**Drosophila melanogaster anon-AE003501.1 – Uncharacterized protein, isoform B**

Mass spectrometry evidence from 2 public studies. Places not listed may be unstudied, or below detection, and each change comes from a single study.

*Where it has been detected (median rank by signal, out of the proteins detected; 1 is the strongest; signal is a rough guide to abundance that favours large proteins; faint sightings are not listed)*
  testis; #3200 of 5700 (1 study)

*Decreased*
  P. entomophila infection (16 h) vs uninfected — dissected guts of adult male Drosophila melanogaster — 1.6× (n=5)
  P. entomophila infection (16 h) vs uninfected — dissected guts of adult female Drosophila melanogaster — 2.3× (n=5)